**PPM1L – Protein phosphatase 1L in Homo sapiens**

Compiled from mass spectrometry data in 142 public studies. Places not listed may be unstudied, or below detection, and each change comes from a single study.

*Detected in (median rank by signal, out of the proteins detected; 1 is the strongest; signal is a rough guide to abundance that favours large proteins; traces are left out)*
- lens capsule	#71 of 680 (2 studies, 62 to 80)
- skin organoid epidermis	#360 of 7100 (1 study)
- iPSC-derived midbrain progenitor cells	#530 of 6700 (1 study)
- NCI-H660 cells	#1500 of 9500 (1 study)
- anterior lens capsule	#1400 of 5500 (1 study)
- tear fluid	#1200 of 3000 (5 studies, 550 to 2100)
- TT cells	#2100 of 8100 (1 study)
- iPSC-derived dopaminergic neurons	#2300 of 8800 (1 study)
- Mast97 cells	#2400 of 8700 (1 study)
- KCNR cells	#2400 of 8700 (1 study)
- pancreatic islets	#2200 of 6900 (1 study)
- craniopharyngioma	#2100 of 5300 (1 study)
- blood platelets	#1800 of 3700 (2 studies, 1700 to 1900)
- MAST109 cells	#2900 of 8700 (1 study)
- telencephalic organoids	#2600 of 5900 (1 study)
- iPSC-derived neuronal cells	#3000 of 7600 (1 study)
- platelets	#2000 of 3500 (3 studies, 460 to 2400)
- iPSC-derived midbrain dopaminergic neurons	#2900 of 6800 (2 studies, 2400 to 3300)
- AMO-1 cells	#2600 of 5300 (1 study)
- medulloblastoma	#3300 of 8200 (1 study)
- occipital artery	#2300 of 4200 (1 study)
- medulloblastoma tumor	#3300 of 8300 (1 study)
- HCT116 cells	#3200 of 7200 (3 studies, 2700 to 7600)
- iPSC-derived astrocytes	#3000 of 6000 (2 studies, 2600 to 3300)
- neurons	#2900 of 5800 (1 study)
- neural stem cells	#3500 of 8400 (2 studies, 2900 to 4200)
- brain	#3100 of 6300 (1 study)
- Flp-In T-REx 293 cells	#3600 of 8300 (1 study)
- cortical organoids	#2900 of 5500 (2 studies, 2600 to 3200)
- COR-L24 cells	#3700 of 8500 (1 study)
- peripheral blood mononuclear cells	#3200 of 6500 (2 studies, 2900 to 3500)
- iPSC-derived neurons	#3300 of 6900 (3 studies, 2700 to 3400)
- double-positive cells	#3000 of 5800 (1 study)
- induced neurons	#3500 of 7600 (3 studies, 2200 to 4800)
- iPSC-derived neural cells	#3700 of 8300 (1 study)
- prefrontal cortex	#3800 of 8500 (1 study)
- exocrine pancreas	#3400 of 6700 (1 study)
- temporal artery	#2700 of 4200 (1 study)
- BE(2)-C cells	#3600 of 7400 (1 study)
- pluripotent stem cell-derived neurons	#2700 of 4100 (1 study)
- HEK293T cells	#3900 of 7800 (3 studies, 2900 to 6600)
- liver spheroids	#3400 of 5900 (1 study)
- cerebral organoids	#3800 of 7200 (4 studies, 2300 to 4400)
- PANC-1 cells	#4000 of 7500 (2 studies, 2400 to 5500)
- adrenal gland	#3700 of 6300 (1 study)
- temporal cortex	#3300 of 4800 (2 studies, 3000 to 3600)
- synovial membrane	#4000 of 7000 (1 study)
- pancreatic neuroendocrine neoplasm	#4000 of 7000 (1 study)
- left ventricle	#3900 of 6700 (2 studies, 3700 to 4200)
- D283 Med cells	#4800 of 9600 (1 study)
- THP-1 macrophages	#3600 of 5600 (1 study)
- iPSC-derived cortical neurons	#3600 of 5500 (2 studies, 3100 to 4100)
- neural progenitor cells	#4200 of 7300 (3 studies, 3700 to 4300)
- JJN-3 cells	#4500 of 8400 (1 study)
- SH-SY5Y cells	#4700 of 9400 (5 studies, 2700 to 5300)
- RC-K8 cells	#4300 of 7800 (1 study)
- differentiated neural progenitor cells	#3800 of 5900 (1 study)
- NCI-H1568 cells	#4200 of 7200 (1 study)
- 22Rv1 cells	#4400 of 7300 (1 study)
- KYSE-270 cells	#4600 of 8300 (1 study)
- white matter	#4300 of 6900 (1 study)
- SK-N-BE(2) cells	#3900 of 5600 (1 study)
- myocardium	#4000 of 6000 (1 study)
- thoracic aorta	#4300 of 6800 (1 study)
- GP2d cells	#4400 of 6700 (1 study)
- A673 cells	#4300 of 6300 (1 study)
- colorectal cancer organoids	#4400 of 6400 (1 study)
- LS180 cells	#5800 of 11000 (1 study)
- organotypic epidermis	#4600 of 6700 (1 study)
- NCI-H929 cells	#5200 of 8500 (1 study)
- induced pluripotent stem cells	#5000 of 7900 (4 studies, 4200 to 5600)
- prostate cancer organoids	#4800 of 7100 (1 study)
- Merkel cell carcinoma xenograft tumor (Homo sapiens with Mus musculus)	#5900 of 11000 (1 study)
- MV4-11 cells	#4900 of 7400 (3 studies, 3400 to 5800)
- Flp-In 293 cells	#5100 of 7700 (1 study)
- CD4+ T cells	#5100 of 7700 (1 study)
- iPSC-derived macrophages	#5600 of 9100 (1 study)
- HEK293 cells	#5500 of 8800 (6 studies, 3800 to 6500)
- HT-29 cells	#5800 of 9400 (2 studies, 5600 to 6000)
- MDA-MB-468 cells	#6300 of 11000 (1 study)
- embryoid bodies	#5900 of 9000 (1 study)
- Huh7 cells	#6300 of 9800 (3 studies, 4700 to 6500)
- SW1463 cells	#5900 of 8600 (1 study)
- T-REx-293 cells	#6000 of 8900 (1 study)
- HEK293 Flp-In cells	#5800 of 8400 (1 study)
- PC-3 cells	#6100 of 9000 (1 study)
- iPSC-derived cardiomyocytes	#6700 of 11000 (1 study)
- colorectal tumor	#6700 of 10000 (1 study)
- 1321N1 cells	#7100 of 11000 (1 study)
- SK-MEL-28 cells	#7400 of 11000 (1 study)

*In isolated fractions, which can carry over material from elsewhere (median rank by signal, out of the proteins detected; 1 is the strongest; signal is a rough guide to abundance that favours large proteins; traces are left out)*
- platelets, secretome	#400 of 1900 (1 study)
- HEK293T cells, REEP5-positive ER membrane vesicles	#800 of 3700 (1 study)
- NB-EBC1 cells, plasma membrane	#1000 of 5000 (1 study)
- AMO-1 cells, cell surface	#900 of 3400 (1 study)
- colorectal cancer organoids, culture medium	#980 of 3700 (1 study)
- SK-N-BE(2)-C cells, plasma membrane	#1300 of 4900 (1 study)
- NBL-S cells, plasma membrane	#1400 of 4800 (1 study)

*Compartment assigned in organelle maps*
- golgi apparatus	liver, HEK293 cells, SGBS adipocytes
- Golgi apparatus, including endosome and lysosome	MCF7 cells, NCI-H322 cells

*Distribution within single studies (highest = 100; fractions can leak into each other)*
- SK-BR-3 cells 100, HCC1187 cells 87, HCC70 cells 80, HCC1569 cells 75, down to BT-549 cells 31
- HCC1419 cells 100, MCF7 cells 68, T47D cells 52, SUM149PT cells 33, down to HCC1143 cells 23
- SUM185PE cells 100, MDA-MB-453 cells 46, HCC2157 cells 44, HCC1599 cells 38, down to BT-549 cells 23
- 380 cells 100, KARPAS-45 cells 99, RCH-ACV cells 98, ALL-SIL cells 94, down to COG-LL-356h cells 23
- TT cells 100, COR-L24 cells 39, KYSE-270 cells 15, SU.86.86 cells 5
- fractions of HEK293T cells: REEP5-positive ER membrane vesicles 100, microsomes 15, whole 8

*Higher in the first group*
- term vs second trimester gestation, in extracellular vesicles isolated from human amniotic fluid: 2.3-fold (n=6)
- day 120 vs day 0 of differentiation, in human cerebral organoids derived from stem cells: 1.5-fold (n=4)
- cortical organoids (IDMA medium) vs undifferentiated iPSCs, in 10-week cortical organoids differentiated from human induced pluripotent stem cells vs human induced pluripotent stem cells (UCLiOO017-A-1 line): 2.6-fold (n=3)
- embryoid body differentiation vs undifferentiated stem cells, in embryoid bodies differentiated from human H9 embryonic stem cells vs human H9 embryonic stem cells: 1.4-fold (n=3)
- embryoid body differentiation vs undifferentiated stem cells, in embryoid bodies differentiated from human HS980 embryonic stem cells vs human HS980 embryonic stem cells: 1.3-fold (n=3)
- doxycycline-induced EWSR1-FLI1 knockdown vs untreated, in human EW-1 Ewing sarcoma cells with doxycycline-inducible EWSR1-FLI1 shRNA: 1.5-fold (n=3)
- 5 µM FRB56 vs untreated, in patient-derived GNS166 glioma stem cells cultured as adherent neural stem cell cultures: 1.5-fold (n=4)
- HBO1 overexpression vs empty vector, in human HEK293T cells: quantified only in HBO1 overexpression (n=3)
- MARCHF6 knockout vs non-targeting control, in human HEK293T cells: 1.7-fold (n=3)
- JMJD5 knockout vs wild type, in human HepG2 cells: 2.8-fold (n=3)
- RSL3 vs vehicle (DMSO), in human HT-1080 fibrosarcoma cells: 1.6-fold (n=3)
- Ngn2-induced neurons (18 days) vs hiPSCs, in human hiPSC-derived Ngn2-induced neurons vs human hiPSCs: 8.4-fold (n=2)
- day 2 vs day 0 of neuronal differentiation, in H9 human embryonic stem cells differentiating into induced neurons by NGN2 induction: 1.6-fold (n=2)
- day 4 vs day 0 of neuronal differentiation, in H9 human embryonic stem cells differentiating into induced neurons by NGN2 induction: 2.2-fold (n=2)
- day 6 vs day 0 of neuronal differentiation, in H9 human embryonic stem cells differentiating into induced neurons by NGN2 induction: 3.1-fold (n=2)
- day 8 vs day 0 of neuronal differentiation, in H9 human embryonic stem cells differentiating into induced neurons by NGN2 induction: 3.9-fold (n=2); this study has 4 more such comparisons
- day 7 of neuronal induction vs undifferentiated iPSCs, in human iPSC-derived cells carrying doxycycline-inducible NGN2, cultured feeder-free: 6.9-fold (n=3)
- day 14 of neuronal induction vs undifferentiated iPSCs, in human iPSC-derived cells carrying doxycycline-inducible NGN2, cultured feeder-free: 6.1-fold (n=3)
- iPSC 201B7 vs parental dermal fibroblasts, in human induced pluripotent stem cells 201B7 vs human dermal fibroblasts HDF1388 in culture: quantified only in iPSC (n=3)
- day 3 of neuronal differentiation vs undifferentiated iPSCs, in human KOLF2.1J iPSCs differentiated into neurons in culture: 2.3-fold (n=5)
- day 7 of neuronal differentiation vs undifferentiated iPSCs, in human KOLF2.1J iPSCs differentiated into neurons in culture: 7.2-fold (n=5)
- day 10 of neuronal differentiation vs undifferentiated iPSCs, in human KOLF2.1J iPSCs differentiated into neurons in culture: 6-fold (n=5)
- day 14 of neuronal differentiation vs undifferentiated iPSCs, in human KOLF2.1J iPSCs differentiated into neurons in culture: 6.2-fold (n=5); this study has 2 more such comparisons
- day 9 of differentiation vs day 0 iPSCs, in human Ff-I01 iPSCs differentiated into hepatocyte-like cells in 2D culture: 1.8-fold (n=3)
- day 11 of differentiation vs day 0 iPSCs, in human Ff-I01 iPSCs differentiated into hepatocyte-like cells in 2D culture: 2.1-fold (n=3)
- day 13 of differentiation vs day 0 iPSCs, in human Ff-I01 iPSCs differentiated into hepatocyte-like cells in 2D culture: 3.6-fold (n=3)
- day 17 of differentiation vs day 0 iPSCs, in human Ff-I01 iPSCs differentiated into hepatocyte-like cells in 2D culture: 8.7-fold (n=2)
- day 21 of differentiation vs day 0 iPSCs, in human Ff-I01 iPSCs differentiated into hepatocyte-like cells in 2D culture: 6.9-fold (n=3)
- erdafitinib-resistant vs parental, in human JMSU1 bladder cancer cells: 1.5-fold (n=3)
- 10 nM R1881 vs ethanol vehicle, in human LNCaP cells grown in charcoal-stripped serum medium: 2-fold (n=3)
- compound T (48 h) vs DMSO, in human LNCaP cells: 1.8-fold (n=3)
- day 15 of differentiation vs day 0, wild type, in human LUHMES cells differentiated towards neurons in culture: 1.9-fold (n=3)
- long-term estrogen-deprived (LTED) cells in their own estrogen-free medium vs parental cells in normal medium, in human MCF7 breast cancer cells: 1.7-fold (n=3)
- long-term estrogen deprivation vs parental regular medium, in human MCF7 breast cancer cells: 1.6-fold (n=3)
- day 3 vs day 0 of neuronal induction, 2D culture, in human ReNcell neural stem cells differentiated into neurons: 1.7-fold (n=2)
- day 8 vs day 0 of neuronal induction, 2D culture, in human ReNcell neural stem cells differentiated into neurons: 1.9-fold (n=2)
- day 18 vs day 0 of neuronal induction, 2D culture, in human ReNcell neural stem cells differentiated into neurons: 2.1-fold (n=2)
- day 3 vs day 0 of neuronal induction, 3D culture, in human ReNcell neural stem cells differentiated into neurons: 1.9-fold (n=2); this study has 2 more such comparisons
- EZH2 inhibitor vs DMSO, in human SU-DHL-6 diffuse large B cell lymphoma cells: 1.6-fold (n=4)
- DOT1L inhibitor plus EZH2 inhibitor vs DMSO, in human SU-DHL-6 diffuse large B cell lymphoma cells: 1.5-fold (n=4)
- PMA-differentiated M0 macrophages vs undifferentiated THP-1 monocytes, in PMA-differentiated human THP-1 macrophages vs human THP-1 cells: 3-fold (n=3)

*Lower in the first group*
- day 4 of differentiation vs day 0 iPSCs, in human Ff-I01 iPSCs differentiated into hepatocyte-like cells in 2D culture: 1.5-fold (n=2)
- CAF-induced MDSC vs immature dendritic cells, in monocyte-derived myeloid cells from healthy human blood donors: quantified only in Immature DC (n=3)
- day 120 vs day 40 in hSYN1::dTomato+ neurons, in hSYN1::dTomato-positive cells FACS-sorted from telencephalic organoids grown from human H9 dual reporter stem cells: 1.3-fold (n=3)
- CTCF degradation by IAA (12 h) vs untreated, in human SEM B-cell acute lymphoblastic leukemia cells carrying an auxin-inducible degron on CTCF: 1.4-fold (n=3)
- CTCF degradation by IAA (24 h) vs untreated, in human SEM B-cell acute lymphoblastic leukemia cells carrying an auxin-inducible degron on CTCF: 1.7-fold (n=3)
- CTCF degradation by IAA (48 h) vs untreated, in human SEM B-cell acute lymphoblastic leukemia cells carrying an auxin-inducible degron on CTCF: 1.8-fold (n=3)
- M1-like polarization (IFN-gamma + LPS) vs M0 macrophages, in PMA-differentiated human THP-1 macrophages: 1.6-fold (n=3)

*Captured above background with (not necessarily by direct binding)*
- FLAG-USP19 pull-down vs FLAG-MXRA8 pull-down, in anti-FLAG pull-downs from human HEK293T cells: 2.8-fold (n=4)

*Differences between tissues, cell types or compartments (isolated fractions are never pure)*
- isolated cerebral vessels vs bulk cortical tissue, in cortical brain tissue of healthy adult humans: 2.4-fold higher (n=4)
- microsomes vs cell lysate, in human HEK293T cells expressing cleavable epitope-tagged REEP5: 1.6-fold higher (n=3)
- hSYN1::dTomato+ neurons vs SOX2::EGFP+ progenitors at day 40, in Homo sapiens: 1.6-fold higher (n=3)
- hSYN1::dTomato+ neurons vs SOX2::EGFP+ progenitors at day 60, in Homo sapiens: 1.6-fold higher (n=3)
- islets vs exocrine tissue, non-pregnant, in Homo sapiens: 1.7-fold higher (n=6)